**Homo sapiens NPC1L1, NPC1-like intracellular cholesterol transporter 1 [Q9UHC9]**

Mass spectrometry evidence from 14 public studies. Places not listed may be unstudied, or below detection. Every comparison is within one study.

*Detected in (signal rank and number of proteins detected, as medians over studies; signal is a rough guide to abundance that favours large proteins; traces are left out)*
- DU145 cells: #3300 of 6000 (1 study)
- jejunal enterocytes: #3600 of 6200 (1 study)
- lymphoma cell lines: #4600 of 9100 (1 study)
- choroid plexus organoids: #3800 of 6300 (1 study)
- jejunal mucosa: #4200 of 6400 (1 study)
- intestinal organoid monolayers (Homo sapiens with microbial community): #4400 of 6300 (1 study)

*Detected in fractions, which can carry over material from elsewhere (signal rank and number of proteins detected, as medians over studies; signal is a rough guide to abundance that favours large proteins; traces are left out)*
- amniotic fluid, extracellular vesicles: #170 of 4100 (2 studies, 140 to 210)

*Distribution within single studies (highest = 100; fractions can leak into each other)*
- TMD5 cells 100, SUP-B15 cells 96, LC4-1 cells 84, Kasumi-9 cells 74, down to CCRF-SB cells 29

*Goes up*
- Inflachromene (5 days) vs untreated — proliferative early-passage human IMR90 lung fibroblasts — 1.8× (n=3)
- day 9 of differentiation vs day 0 iPSCs — human Ff-I01 iPSCs differentiated into hepatocyte-like cells in 2D culture — 1.8× (n=3)
- day 11 of differentiation vs day 0 iPSCs — human Ff-I01 iPSCs differentiated into hepatocyte-like cells in 2D culture — 2.6× (n=3)
- day 13 of differentiation vs day 0 iPSCs — human Ff-I01 iPSCs differentiated into hepatocyte-like cells in 2D culture — 5.3× (n=3)
- day 17 of differentiation vs day 0 iPSCs — human Ff-I01 iPSCs differentiated into hepatocyte-like cells in 2D culture — 9.6× (n=2)
- day 21 of differentiation vs day 0 iPSCs — human Ff-I01 iPSCs differentiated into hepatocyte-like cells in 2D culture — 6.6× (n=3)
- apical-out suspension culture vs Matrigel culture, both in differentiation medium for 6 days — human jejunal enteroids derived from adult stem cells — 2.3× (n=4)
- IFN-γ (48 h) vs no IFN-γ, both with negative control siRNA — human NCI-H1944 lung adenocarcinoma cells — 1.4× (n=3)
- IFN-γ (48 h) vs no IFN-γ, both with PTP4A1 siRNA — human NCI-H1944 lung adenocarcinoma cells — 1.4× (n=3)

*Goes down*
- term vs second trimester gestation — extracellular vesicles isolated from human amniotic fluid — 110× (n=6)
- PRMT6 knockout vs none, both in JMJD5 knockout cells — human HepG2 cells — 1.7× (n=3)
- ATP6V1E1 knockdown vs non-targeting control — lysosomes isolated by Lyso-IP from human K562 CRISPRi cells (total lysosomal extract) — 1.7× (n=3)
- MALAT1 knockdown vs negative control — human LM3 hepatocellular carcinoma cells — quantified only in control (n=3)